# Bacteroides thetaiotaomicron Transglutaminase-like protein (BT_4412)

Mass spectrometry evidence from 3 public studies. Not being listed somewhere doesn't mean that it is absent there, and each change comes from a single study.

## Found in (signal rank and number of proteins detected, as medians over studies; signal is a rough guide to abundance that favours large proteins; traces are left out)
- cultured cells  #1200 of 1900 (1 study)

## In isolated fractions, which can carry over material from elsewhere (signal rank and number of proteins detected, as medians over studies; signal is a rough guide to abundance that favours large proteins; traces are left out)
- cultured cells, membranes  #670 of 3200 (1 study)

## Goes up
- mucin vs glucose as sole carbon source, in Bacteroides thetaiotaomicron VPI-5482 cultures in minimal medium: 2.2-fold (n=3)
- rokA (glucokinase) deletion vs wild type, in whole cells of Bacteroides thetaiotaomicron VPI-5482: 1.6-fold (n=5)
- rokA deletion in ppGpp0 background vs ppGpp0 alone, in whole cells of Bacteroides thetaiotaomicron VPI-5482: 1.7-fold (n=6)

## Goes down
- BT1221 (G6PDH) deletion vs wild type, in whole cells of Bacteroides thetaiotaomicron VPI-5482: 2.1-fold (n=6)